Protein content of parental human HCT116 colorectal cancer cells (1 to 522 of 7833)

HCT116 is a near-diploid, chromosomally stable human colorectal carcinoma cell line. Here, whole-cell lysates of the unmodified parental cells were profiled by tandem-mass-tag proteomics. These cells were harvested at the early time point of a months-long culture series that served as the control for a BRG1 knockout.

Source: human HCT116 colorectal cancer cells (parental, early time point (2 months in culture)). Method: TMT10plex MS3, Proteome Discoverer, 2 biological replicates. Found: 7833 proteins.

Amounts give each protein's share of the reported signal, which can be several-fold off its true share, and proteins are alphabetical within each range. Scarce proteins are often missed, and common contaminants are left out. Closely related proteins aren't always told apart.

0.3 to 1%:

| gene | name |
| --- | --- |
| AHNAK | Neuroblast differentiation-associated protein AHNAK |
| EEF2 | Elongation factor 2 |
| FASN | Fatty acid synthase |
| MKI67 | Proliferation marker protein Ki-67 |
| PLEC | Plectin |
| PRKDC | DNA-dependent protein kinase catalytic subunit |

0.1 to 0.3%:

| gene name | name |
| --- | --- |
| AARS1 | Alanine--tRNA ligase, cytoplasmic |
| ACLY | ATP-citrate synthase |
| ACTN4 | Alpha-actinin-4 |
| AKAP12 | A-kinase anchor protein 12 |
| ANXA2 | Annexin A2 |
| ATP5F1A | ATP synthase F(1) complex subunit alpha, mitochondrial |
| CAND1 | Cullin-associated NEDD8-dissociated protein 1 |
| CANX | Calnexin |
| CCT2 | T-complex protein 1 subunit beta |
| CCT3 | T-complex protein 1 subunit gamma |
| CCT4 | T-complex protein 1 subunit delta |
| CCT5 | T-complex protein 1 subunit epsilon |
| CCT7 | T-complex protein 1 subunit eta |
| CCT8 | T-complex protein 1 subunit theta |
| CLTC | Clathrin heavy chain 1 |
| CSE1L | Exportin-2 |
| DDX21 | Nucleolar RNA helicase 2 |
| DHX15 | ATP-dependent RNA helicase DHX15 |
| DHX9 | ATP-dependent RNA helicase A |
| DSP | Desmoplakin |
| DYNC1H1 | Cytoplasmic dynein 1 heavy chain 1 |
| EEF1A1 | Elongation factor 1-alpha 1 |
| EEF1G | Elongation factor 1-gamma |
| EIF3A | Eukaryotic translation initiation factor 3 subunit A |
| EIF4G1 | Eukaryotic translation initiation factor 4 gamma 1 |
| EIF5B | Eukaryotic translation initiation factor 5B |
| ENO1 | Alpha-enolase |
| EPRS1 | Bifunctional glutamate/proline--tRNA ligase |
| EZR | Ezrin |
| FKBP4 | Peptidyl-prolyl cis-trans isomerase FKBP4 |
| FLNA | Filamin-A |
| FLNB | Filamin-B |
| GAPDH | Glyceraldehyde-3-phosphate dehydrogenase |
| GCN1 | Stalled ribosome sensor GCN1 |
| H4C1 | Histone H4 |
| HNRNPM | Heterogeneous nuclear ribonucleoprotein M |
| HNRNPU | Heterogeneous nuclear ribonucleoprotein U |
| HSP90AA1 | Heat shock protein HSP 90-alpha |
| HSP90AB1 | Heat shock protein HSP 90-beta |
| HSP90B1 | Endoplasmin |
| HSPA1B | Heat shock 70 kDa protein 1B |
| HSPA4 | Heat shock 70 kDa protein 4 |
| HSPA5 | Endoplasmic reticulum chaperone BiP |
| HSPA8 | Heat shock cognate 71 kDa protein |
| HSPA9 | Stress-70 protein, mitochondrial |
| HSPD1 | 60 kDa heat shock protein, mitochondrial |
| HSPE1 | 10 kDa heat shock protein, mitochondrial |
| HSPH1 | Heat shock protein 105 kDa |
| IARS1 | Isoleucine--tRNA ligase, cytoplasmic |
| IQGAP1 | Ras GTPase-activating-like protein IQGAP1 |
| KRT18 | Keratin, type I cytoskeletal 18 |
| KRT8 | Keratin, type II cytoskeletal 8 |
| LDHB | L-lactate dehydrogenase B chain |
| LMNA | Prelamin-A/C |
| LMNB1 | Lamin-B1 |
| LRPPRC | Leucine-rich PPR motif-containing protein, mitochondrial |
| MAP4 | Microtubule-associated protein 4 |
| MTHFD1 | C-1-tetrahydrofolate synthase, cytoplasmic |
| MYH9 | Myosin-9 |
| MYOF | Myoferlin |
| NCL | Nucleolin |
| NOLC1 | Nucleolar and coiled-body phosphoprotein 1 |
| NUDC | Nuclear migration protein nudC |
| NUMA1 | Nuclear mitotic apparatus protein 1 |
| P4HB | Protein disulfide-isomerase |
| PA2G4 | Proliferation-associated protein 2G4 |
| PARP1 | Poly [ADP-ribose] polymerase 1 |
| PDCD11 | Protein RRP5 homolog |
| PDCD6IP | Programmed cell death 6-interacting protein |
| PDIA4 | Protein disulfide-isomerase A4 |
| PFN1 | Profilin-1 |
| PKM | Pyruvate kinase PKM |
| PPIA | Peptidyl-prolyl cis-trans isomerase A |
| PRDX1 | Peroxiredoxin-1 |
| PRPF8 | Pre-mRNA-processing-splicing factor 8 |
| RANBP2 | E3 SUMO-protein ligase RanBP2 |
| RPL4 | Large ribosomal subunit protein uL4 |
| RPL7 | Large ribosomal subunit protein uL30 |
| RPS3 | Small ribosomal subunit protein uS3 |
| RPS3A | Small ribosomal subunit protein eS1 |
| RRBP1 | Ribosome-binding protein 1 |
| SERBP1 | SERPINE1 mRNA-binding protein 1 |
| SF3B1 | Splicing factor 3B subunit 1 |
| SF3B3 | Splicing factor 3B subunit 3 |
| SNRNP200 | U5 small nuclear ribonucleoprotein 200 kDa helicase |
| SPTAN1 | Spectrin alpha chain, non-erythrocytic 1 |
| SPTBN1 | Spectrin beta chain, non-erythrocytic 1 |
| STIP1 | Stress-induced-phosphoprotein 1 |
| TCOF1 | Treacle protein |
| TFRC | Transferrin receptor protein 1 |
| TLN1 | Talin-1 |
| TOP1 | DNA topoisomerase 1 |
| TPI1 | Triosephosphate isomerase |
| TPR | Nucleoprotein TPR |
| TRIM28 | Transcription intermediary factor 1-beta |
| TUFM | Elongation factor Tu, mitochondrial |
| VCL | Vinculin |
| XRCC5 | X-ray repair cross-complementing protein 5 |
| XRCC6 | X-ray repair cross-complementing protein 6 |
| YARS1 | Tyrosine--tRNA ligase, cytoplasmic |

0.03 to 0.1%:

| gene name | protein name |
| --- | --- |
| ABCE1 | ATP-binding cassette sub-family E member 1 |
| ABCF2 | ATP-binding cassette sub-family F member 2 |
| ACACA | Acetyl-CoA carboxylase 1 |
| ACIN1 | Apoptotic chromatin condensation inducer in the nucleus |
| ACTB | Actin, cytoplasmic 1 |
| ACTN1 | Alpha-actinin-1 |
| ADAR | Double-stranded RNA-specific adenosine deaminase |
| AFG3L2 | Mitochondrial inner membrane m-AAA protease component AFG3L2 |
| AHCTF1 | Protein ELYS |
| AHCY | Adenosylhomocysteinase |
| ALDH18A1 | Delta-1-pyrroline-5-carboxylate synthase |
| ALDH1A3 | Retinaldehyde dehydrogenase 3 |
| ALDOA | Fructose-bisphosphate aldolase A |
| ANXA1 | Annexin A1 |
| ANXA3 | Annexin A3 |
| ANXA6 | Annexin A6 |
| AP3B1 | AP-3 complex subunit beta-1 |
| AP3D1 | AP-3 complex subunit delta-1 |
| ARCN1 | Coatomer subunit delta |
| ARHGAP18 | Rho GTPase-activating protein 18 |
| ASNS | Asparagine synthetase [glutamine-hydrolyzing] |
| ATIC | Bifunctional purine biosynthesis protein ATIC |
| ATP1A1 | Sodium/potassium-transporting ATPase subunit alpha-1 |
| ATP2A2 | Sarcoplasmic/endoplasmic reticulum calcium ATPase 2 |
| ATP5F1B | ATP synthase F(1) complex subunit beta, mitochondrial |
| ATXN2L | Ataxin-2-like protein |
| BAIAP2 | BAR/IMD domain-containing adapter protein 2 |
| BAZ1B | Tyrosine-protein kinase BAZ1B |
| BCAP31 | B-cell receptor-associated protein 31 |
| BZW1 | eIF5-mimic protein 2 |
| CAD | Multifunctional protein CAD |
| CALM3 | Calmodulin-3 |
| CALR | Calreticulin |
| CAP1 | Adenylyl cyclase-associated protein 1 |
| CAPN1 | Calpain-1 catalytic subunit |
| CAPRIN1 | Caprin-1 |
| CAPZB | F-actin-capping protein subunit beta |
| CARS1 | Cysteine--tRNA ligase, cytoplasmic |
| CAV1 | Caveolin-1 |
| CCAR2 | Cell cycle and apoptosis regulator protein 2 |
| CCT6A | T-complex protein 1 subunit zeta |
| CD2AP | CD2-associated protein |
| CD44 | CD44 antigen |
| CDC37 | Hsp90 co-chaperone Cdc37 |
| CDK1 | Cyclin-dependent kinase 1 |
| CEBPZ | CCAAT/enhancer-binding protein zeta |
| CFL1 | Cofilin-1 |
| CHD4 | Chromodomain-helicase-DNA-binding protein 4 |
| CKAP4 | Cytoskeleton-associated protein 4 |
| CKAP5 | Cytoskeleton-associated protein 5 |
| CKB | Creatine kinase B-type |
| CLIC1 | Chloride intracellular channel protein 1 |
| CLIP1 | CAP-Gly domain-containing linker protein 1 |
| CLUH | Clustered mitochondria protein homolog |
| CNOT1 | CCR4-NOT transcription complex subunit 1 |
| COPA | Coatomer subunit alpha |
| COPB1 | Coatomer subunit beta |
| COPB2 | Coatomer subunit beta' |
| COPG1 | Coatomer subunit gamma-1 |
| CORO1C | Coronin-1C |
| CPNE3 | Copine-3 |
| CPOX | Oxygen-dependent coproporphyrinogen-III oxidase, mitochondrial |
| CSDE1 | Cold shock domain-containing protein E1 |
| CTNNA1 | Catenin alpha-1 |
| CTNNB1 | Catenin beta-1 |
| CTNND1 | Catenin delta-1 |
| CTTN | Src substrate cortactin |
| DARS1 | Aspartate--tRNA ligase, cytoplasmic |
| DBN1 | Drebrin |
| DDB1 | DNA damage-binding protein 1 |
| DDX1 | ATP-dependent RNA helicase DDX1 |
| DDX18 | ATP-dependent RNA helicase DDX18 |
| DDX23 | Probable ATP-dependent RNA helicase DDX23 |
| DDX24 | ATP-dependent RNA helicase DDX24 |
| DDX42 | ATP-dependent RNA helicase DDX42 |
| DDX46 | Probable ATP-dependent RNA helicase DDX46 |
| DDX5 | Probable ATP-dependent RNA helicase DDX5 |
| DHX30 | ATP-dependent RNA helicase DHX30 |
| DIAPH1 | Protein diaphanous homolog 1 |
| DLD | Dihydrolipoyl dehydrogenase, mitochondrial |
| DNAAF5 | Dynein axonemal assembly factor 5 |
| DNAJA1 | DnaJ homolog subfamily A member 1 |
| DNAJB1 | DnaJ homolog subfamily B member 1 |
| DNAJC7 | DnaJ homolog subfamily C member 7 |
| DNM1L | Dynamin-1-like protein |
| DNMT1 | DNA (cytosine-5)-methyltransferase 1 |
| EBNA1BP2 | Probable rRNA-processing protein EBP2 |
| ECPAS | Proteasome adapter and scaffold protein ECM29 |
| EEA1 | Early endosome antigen 1 |
| EEF1B2 | Elongation factor 1-beta |
| EEF1D | Elongation factor 1-delta |
| EFTUD2 | 116 kDa U5 small nuclear ribonucleoprotein component |
| EIF2S1 | Eukaryotic translation initiation factor 2 subunit 1 |
| EIF2S2 | Eukaryotic translation initiation factor 2 subunit 2 |
| EIF2S3 | Eukaryotic translation initiation factor 2 subunit 3 |
| EIF3B | Eukaryotic translation initiation factor 3 subunit B |
| EIF3C | Eukaryotic translation initiation factor 3 subunit C |
| EIF3D | Eukaryotic translation initiation factor 3 subunit D |
| EIF3E | Eukaryotic translation initiation factor 3 subunit E |
| EIF3H | Eukaryotic translation initiation factor 3 subunit H |
| EIF3L | Eukaryotic translation initiation factor 3 subunit L |
| EIF4A1 | Eukaryotic initiation factor 4A-I |
| EIF4A3 | Eukaryotic initiation factor 4A-III |
| EIF4B | Eukaryotic translation initiation factor 4B |
| EIF4G2 | Eukaryotic translation initiation factor 4 gamma 2 |
| EPB41L2 | Band 4.1-like protein 2 |
| EPCAM | Epithelial cell adhesion molecule |
| ESF1 | ESF1 homolog |
| ETF1 | Eukaryotic peptide chain release factor subunit 1 |
| EXOSC10 | Exosome complex component 10 |
| FAM120A | Constitutive coactivator of PPAR-gamma-like protein 1 |
| FAM3C | Protein FAM3C |
| FARSB | Phenylalanine--tRNA ligase beta subunit |
| FAT1 | Protocadherin Fat 1 |
| FBL | rRNA 2'-O-methyltransferase fibrillarin |
| FH | Fumarate hydratase, mitochondrial |
| FKBP5 | Peptidyl-prolyl cis-trans isomerase FKBP5 |
| FLII | Protein flightless-1 homolog |
| FLNC | Filamin-C |
| FSCN1 | Fascin |
| FTSJ3 | pre-rRNA 2'-O-ribose RNA methyltransferase FTSJ3 |
| FUBP1 | Far upstream element-binding protein 1 |
| FXR1 | RNA-binding protein FXR1 |
| G3BP1 | Ras GTPase-activating protein-binding protein 1 |
| GANAB | Neutral alpha-glucosidase AB |
| GARS1 | Glycine--tRNA ligase |
| GART | Trifunctional purine biosynthetic protein adenosine-3 |
| GDI2 | Rab GDP dissociation inhibitor beta |
| GEMIN5 | Gem-associated protein 5 |
| GLG1 | Golgi apparatus protein 1 |
| GLOD4 | Glyoxalase domain-containing protein 4 |
| GLUD1 | Glutamate dehydrogenase 1, mitochondrial |
| GMPS | GMP synthase [glutamine-hydrolyzing] |
| GNL3 | Guanine nucleotide-binding protein-like 3 |
| GOLGB1 | Golgin subfamily B member 1 |
| GOT2 | Aspartate aminotransferase, mitochondrial |
| GPI | Glucose-6-phosphate isomerase |
| GSPT1 | Eukaryotic peptide chain release factor GTP-binding subunit ERF3A |
| GSTP1 | Glutathione S-transferase P |
| GTF2I | General transcription factor II-I |
| GTPBP4 | GTP-binding protein 4 |
| HADHA | Trifunctional enzyme subunit alpha, mitochondrial |
| HDGF | Hepatoma-derived growth factor |
| HDLBP | Vigilin |
| HEATR1 | HEAT repeat-containing protein 1 |
| HECTD1 | E3 ubiquitin-protein ligase HECTD1 |
| HMGA1 | High mobility group protein HMG-I/HMG-Y |
| HMGB1 | High mobility group protein B1 |
| HNRNPA2B1 | Heterogeneous nuclear ribonucleoproteins A2/B1 |
| HNRNPDL | Heterogeneous nuclear ribonucleoprotein D-like |
| HNRNPK | Heterogeneous nuclear ribonucleoprotein K |
| HNRNPL | Heterogeneous nuclear ribonucleoprotein L |
| HNRNPR | Heterogeneous nuclear ribonucleoprotein R |
| HNRNPUL2 | Heterogeneous nuclear ribonucleoprotein U-like protein 2 |
| HP1BP3 | Heterochromatin protein 1-binding protein 3 |
| HSPB1 | Heat shock protein beta-1 |
| HTATSF1 | 17S U2 SnRNP complex component HTATSF1 |
| HUWE1 | E3 ubiquitin-protein ligase HUWE1 |
| HYOU1 | Hypoxia up-regulated protein 1 |
| IARS2 | Isoleucine--tRNA ligase, mitochondrial |
| IDE | Insulin-degrading enzyme |
| ILF3 | Interleukin enhancer-binding factor 3 |
| IMMT | MICOS complex subunit MIC60 |
| IMPDH2 | Inosine-5'-monophosphate dehydrogenase 2 |
| IPO5 | Importin-5 |
| IPO7 | Importin-7 |
| ITGB1 | Integrin beta-1 |
| ITGB4 | Integrin beta-4 |
| ITPR3 | Inositol 1,4,5-trisphosphate-gated calcium channel ITPR3 |
| ITPRID2 | Protein ITPRID2 |
| JUP | Junction plakoglobin |
| KARS1 | Lysine--tRNA ligase |
| KHSRP | Far upstream element-binding protein 2 |
| KIF5B | Kinesin-1 heavy chain |
| KPNB1 | Importin subunit beta-1 |
| KRT19 | Keratin, type I cytoskeletal 19 |
| KTN1 | Kinectin |
| LAP3 | Cytosol aminopeptidase |
| LARP1 | La-related protein 1 |
| LARS1 | Leucine--tRNA ligase, cytoplasmic |
| LASP1 | LIM and SH3 domain protein 1 |
| LDHA | L-lactate dehydrogenase A chain |
| LETM1 | Mitochondrial proton/calcium exchanger protein |
| LGALS1 | Galectin-1 |
| LIMA1 | LIM domain and actin-binding protein 1 |
| LMNB2 | Lamin-B2 |
| LONP1 | Lon protease homolog, mitochondrial |
| LRBA | Lipopolysaccharide-responsive and beige-like anchor protein |
| LRRC59 | Leucine-rich repeat-containing protein 59 |
| LRRFIP1 | Leucine-rich repeat flightless-interacting protein 1 |
| LTA4H | Leukotriene A-4 hydrolase |
| LYAR | Cell growth-regulating nucleolar protein |
| MACF1 | Microtubule-actin cross-linking factor 1, isoforms 1/2/3/4/5 |
| MARS1 | Methionine--tRNA ligase, cytoplasmic |
| MAT2A | S-adenosylmethionine synthase isoform type-2 |
| MATR3 | Matrin-3 |
| MCM2 | DNA replication licensing factor MCM2 |
| MCM3 | DNA replication licensing factor MCM3 |
| MCM4 | DNA replication licensing factor MCM4 |
| MCM5 | DNA replication licensing factor MCM5 |
| MCM6 | DNA replication licensing factor MCM6 |
| MCM7 | DNA replication licensing factor MCM7 |
| MDH1 | Malate dehydrogenase, cytoplasmic |
| MDH2 | Malate dehydrogenase, mitochondrial |
| MDN1 | Midasin |
| MSH2 | DNA mismatch repair protein Msh2 |
| MSH6 | DNA mismatch repair protein Msh6 |
| MSN | Moesin |
| MTDH | Protein LYRIC |
| MTHFD1L | Monofunctional C1-tetrahydrofolate synthase, mitochondrial |
| MTREX | Exosome RNA helicase MTR4 |
| MYBBP1A | Myb-binding protein 1A |
| MYH10 | Myosin-10 |
| MYO1B | Unconventional myosin-Ib |
| MYO1C | Unconventional myosin-Ic |
| NAA15 | N-alpha-acetyltransferase 15, NatA auxiliary subunit |
| NAA50 | N-alpha-acetyltransferase 50 |
| NAMPT | Nicotinamide phosphoribosyltransferase |
| NARS1 | Asparagine--tRNA ligase, cytoplasmic |
| NASP | Nuclear autoantigenic sperm protein |
| NAT10 | RNA cytidine acetyltransferase |
| NCAPD2 | Condensin complex subunit 1 |
| NCKAP1 | Nck-associated protein 1 |
| NHERF1 | Na(+)/H(+) exchange regulatory cofactor NHE-RF1 |
| NONO | Non-POU domain-containing octamer-binding protein |
| NOP2 | 28S rRNA (cytosine(4447)-C(5))-methyltransferase |
| NOP56 | Nucleolar protein 56 |
| NOP58 | Nucleolar protein 58 |
| NPEPPS | Puromycin-sensitive aminopeptidase |
| NPM1 | Nucleophosmin |
| NSF | Vesicle-fusing ATPase |
| NSUN2 | RNA cytosine C(5)-methyltransferase NSUN2 |
| NUP133 | Nuclear pore complex protein Nup133 |
| NUP153 | Nuclear pore complex protein Nup153 |
| NUP205 | Nuclear pore complex protein Nup205 |
| NUP210 | Nuclear pore membrane glycoprotein 210 |
| NUP93 | Nuclear pore complex protein Nup93 |
| NUP98 | Nuclear pore complex protein Nup98-Nup96 |
| OLA1 | Obg-like ATPase 1 |
| PABPC1 | Polyadenylate-binding protein 1 |
| PAICS | Bifunctional phosphoribosylaminoimidazole carboxylase/phosphoribosylaminoimidazole succinocarboxamide synthetase |
| PCNA | Proliferating cell nuclear antigen |
| PDAP1 | 28 kDa heat- and acid-stable phosphoprotein |
| PDIA3 | Protein disulfide-isomerase A3 |
| PDS5A | Sister chromatid cohesion protein PDS5 homolog A |
| PES1 | Pescadillo homolog |
| PFKP | ATP-dependent 6-phosphofructokinase, platelet type |
| PGAM1 | Phosphoglycerate mutase 1 |
| PGD | 6-phosphogluconate dehydrogenase, decarboxylating |
| PGK1 | Phosphoglycerate kinase 1 |
| PHB1 | Prohibitin 1 |
| PHB2 | Prohibitin-2 |
| PHGDH | D-3-phosphoglycerate dehydrogenase |
| PLIN3 | Perilipin-3 |
| PNN | Pinin |
| POLR2A | DNA-directed RNA polymerase II subunit RPB1 |
| POLR2B | DNA-directed RNA polymerase II subunit RPB2 |
| PPA1 | Inorganic pyrophosphatase |
| PPIB | Peptidyl-prolyl cis-trans isomerase B |
| PPID | Peptidyl-prolyl cis-trans isomerase D |
| PPM1G | Protein phosphatase 1G |
| PPP1R12A | Protein phosphatase 1 regulatory subunit 12A |
| PPP2R1A | Serine/threonine-protein phosphatase 2A 65 kDa regulatory subunit A alpha isoform |
| PRDX3 | Thioredoxin-dependent peroxide reductase, mitochondrial |
| PRMT1 | Protein arginine N-methyltransferase 1 |
| PRPF40A | Pre-mRNA-processing factor 40 homolog A |
| PRPF6 | Pre-mRNA-processing factor 6 |
| PRRC2C | Protein PRRC2C |
| PSAP | Prosaposin |
| PSAT1 | Phosphoserine aminotransferase |
| PSIP1 | PC4 and SFRS1-interacting protein |
| PSMA1 | Proteasome subunit alpha type-1 |
| PSMC1 | 26S proteasome regulatory subunit 4 |
| PSMC2 | 26S proteasome regulatory subunit 7 |
| PSMC4 | 26S proteasome regulatory subunit 6B |
| PSMC5 | 26S proteasome regulatory subunit 8 |
| PSMC6 | 26S proteasome regulatory subunit 10B |
| PSMD1 | 26S proteasome non-ATPase regulatory subunit 1 |
| PSMD11 | 26S proteasome non-ATPase regulatory subunit 11 |
| PSMD13 | 26S proteasome non-ATPase regulatory subunit 13 |
| PSMD2 | 26S proteasome non-ATPase regulatory subunit 2 |
| PSMD3 | 26S proteasome non-ATPase regulatory subunit 3 |
| PSME1 | Proteasome activator complex subunit 1 |
| PTMA | Prothymosin alpha |
| PTPN11 | Tyrosine-protein phosphatase non-receptor type 11 |
| PUF60 | Poly(U)-binding-splicing factor PUF60 |
| PYGB | Glycogen phosphorylase, brain form |
| PYGL | Glycogen phosphorylase, liver form |
| QARS1 | Glutamine--tRNA ligase |
| RAB7A | Ras-related protein Rab-7a |
| RACK1 | Small ribosomal subunit protein RACK1 |
| RAN | GTP-binding nuclear protein Ran |
| RANGAP1 | Ran GTPase-activating protein 1 |
| RARS1 | Arginine--tRNA ligase, cytoplasmic |
| RBM14 | RNA-binding protein 14 |
| RBM25 | RNA-binding protein 25 |
| RBM28 | RNA-binding protein 28 |
| RCC2 | Protein RCC2 |
| RNH1 | Ribonuclease inhibitor |
| ROCK2 | Rho-associated protein kinase 2 |
| RPA1 | Replication protein A 70 kDa DNA-binding subunit |
| RPL10A | Large ribosomal subunit protein uL1 |
| RPL12 | Large ribosomal subunit protein uL11 |
| RPL13 | Large ribosomal subunit protein eL13 |
| RPL13A | Large ribosomal subunit protein uL13 |
| RPL17 | Large ribosomal subunit protein uL22 |
| RPL18A | Large ribosomal subunit protein eL20 |
| RPL23 | Large ribosomal subunit protein uL14 |
| RPL23A | Large ribosomal subunit protein uL23 |
| RPL24 | Large ribosomal subunit protein eL24 |
| RPL28 | Large ribosomal subunit protein eL28 |
| RPL3 | Large ribosomal subunit protein uL3 |
| RPL5 | Large ribosomal subunit protein uL18 |
| RPL6 | Large ribosomal subunit protein eL6 |
| RPL7A | Large ribosomal subunit protein eL8 |
| RPL9 | Large ribosomal subunit protein uL6 |
| RPLP0 | Large ribosomal subunit protein uL10 |
| RPN1 | Dolichyl-diphosphooligosaccharide--protein glycosyltransferase subunit 1 |
| RPS10 | Small ribosomal subunit protein eS10 |
| RPS11 | Small ribosomal subunit protein uS17 |
| RPS15A | Small ribosomal subunit protein uS8 |
| RPS16 | Small ribosomal subunit protein uS9 |
| RPS18 | Small ribosomal subunit protein uS13 |
| RPS19 | Small ribosomal subunit protein eS19 |
| RPS2 | Small ribosomal subunit protein uS5 |
| RPS4X | Small ribosomal subunit protein eS4, X isoform |
| RPS6 | Small ribosomal subunit protein eS6 |
| RPS8 | Small ribosomal subunit protein eS8 |
| RPS9 | Small ribosomal subunit protein uS4 |
| RPSA | Small ribosomal subunit protein uS2 |
| RRM1 | Ribonucleoside-diphosphate reductase large subunit |
| RRP12 | RRP12-like protein |
| RSL1D1 | Ribosomal L1 domain-containing protein 1 |
| RTCB | RNA-splicing ligase RtcB homolog |
| RTRAF | RNA transcription, translation and transport factor protein |
| RUVBL1 | RuvB-like 1 |
| RUVBL2 | RuvB-like 2 |
| SAFB | Scaffold attachment factor B1 |
| SART1 | U4/U6.U5 tri-snRNP-associated protein 1 |
| SART3 | Spliceosome associated factor 3, U4/U6 recycling protein |
| SEPTIN9 | Septin-9 |
| SF3A1 | Splicing factor 3A subunit 1 |
| SF3B2 | Splicing factor 3B subunit 2 |
| SFPQ | Splicing factor, proline- and glutamine-rich |
| SHMT2 | Serine hydroxymethyltransferase, mitochondrial |
| SLC25A3 | Solute carrier family 25 member 3 |
| SLC3A2 | Amino acid transporter heavy chain SLC3A2 |
| SLC7A5 | Large neutral amino acids transporter small subunit 1 |
| SMARCA5 | SWI/SNF-related matrix-associated actin-dependent regulator of chromatin subfamily A member 5 |
| SMARCC1 | SWI/SNF complex subunit SMARCC1 |
| SMC1A | Structural maintenance of chromosomes protein 1A |
| SMC2 | Structural maintenance of chromosomes protein 2 |
| SMC3 | Structural maintenance of chromosomes protein 3 |
| SMC4 | Structural maintenance of chromosomes protein 4 |
| SMCHD1 | Structural maintenance of chromosomes flexible hinge domain-containing protein 1 |
| SND1 | Staphylococcal nuclease domain-containing protein 1 |
| SNRNP70 | U1 small nuclear ribonucleoprotein 70 kDa |
| SOD1 | Superoxide dismutase [Cu-Zn] |
| SON | Protein SON |
| SRP54 | Signal recognition particle subunit SRP54 |
| SRP68 | Signal recognition particle subunit SRP68 |
| SRP72 | Signal recognition particle subunit SRP72 |
| SRRM2 | Serine/arginine repetitive matrix protein 2 |
| SRRT | Serrate RNA effector molecule homolog |
| SRSF1 | Serine/arginine-rich splicing factor 1 |
| SRSF3 | Serine/arginine-rich splicing factor 3 |
| SSB | Lupus La protein |
| STMN1 | Stathmin |
| STRAP | Serine-threonine kinase receptor-associated protein |
| STT3A | Dolichyl-diphosphooligosaccharide--protein glycosyltransferase subunit STT3A |
| SUPT16H | FACT complex subunit SPT16 |
| SYNCRIP | Heterogeneous nuclear ribonucleoprotein Q |
| TALDO1 | Transaldolase |
| TARS1 | Threonine--tRNA ligase 1, cytoplasmic |
| TBL3 | Transducin beta-like protein 3 |
| TCERG1 | Transcription elongation regulator 1 |
| TCP1 | T-complex protein 1 subunit alpha |
| TES | Testin |
| THOC2 | THO complex subunit 2 |
| THRAP3 | Thyroid hormone receptor-associated protein 3 |
| TJP1 | Tight junction protein 1 |
| TKT | Transketolase |
| TOMM70 | Mitochondrial import receptor subunit TOM70 |
| TOP2A | DNA topoisomerase 2-alpha |
| TP53BP1 | TP53-binding protein 1 |
| TRAP1 | Heat shock protein 75 kDa, mitochondrial |
| TRMT10C | tRNA methyltransferase 10 homolog C |
| TXN | Thioredoxin |
| TXNDC5 | Thioredoxin domain-containing protein 5 |
| UBA1 | Ubiquitin-like modifier-activating enzyme 1 |
| UBA2 | SUMO-activating enzyme subunit 2 |
| UBA6 | Ubiquitin-like modifier-activating enzyme 6 |
| UBAP2L | Ubiquitin-associated protein 2-like |
| UBE2O | (E3-independent) E2 ubiquitin-conjugating enzyme |
| UBR4 | E3 ubiquitin-protein ligase UBR4 |
| UBTF | Nucleolar transcription factor 1 |
| UGGT1 | UDP-glucose:glycoprotein glucosyltransferase 1 |
| UNC45A | Protein unc-45 homolog A |
| UPF1 | Regulator of nonsense transcripts 1 |
| USO1 | General vesicular transport factor p115 |
| USP7 | Ubiquitin carboxyl-terminal hydrolase 7 |
| UTP20 | Small subunit processome component 20 homolog |
| VARS1 | Valine--tRNA ligase |
| VCP | Transitional endoplasmic reticulum ATPase |
| VDAC1 | Non-selective voltage-gated ion channel VDAC1 |
| VDAC2 | Non-selective voltage-gated ion channel VDAC2 |
| VPS35 | Vacuolar protein sorting-associated protein 35 |
| WARS1 | Tryptophan--tRNA ligase, cytoplasmic |
| WDR1 | WD repeat-containing protein 1 |
| XPO1 | Exportin-1 |
| XRN2 | 5'-3' exoribonuclease 2 |
| YWHAE | 14-3-3 protein epsilon |
| YWHAH | 14-3-3 protein eta |
| YWHAZ | 14-3-3 protein zeta/delta |
| ZC3H15 | Zinc finger CCCH domain-containing protein 15 |
| ZFR | Zinc finger RNA-binding protein |

The most abundant proteins are large cytoskeletal and scaffolding proteins such as plectin, AHNAK, filamins and spectrins, together with translation factors, chaperones and glycolytic enzymes, as expected for a proliferating cell line. The proliferation marker Ki-67 ranks near the top, and the simple-epithelial keratin 8 and desmoplakin reflect the line's epithelial origin.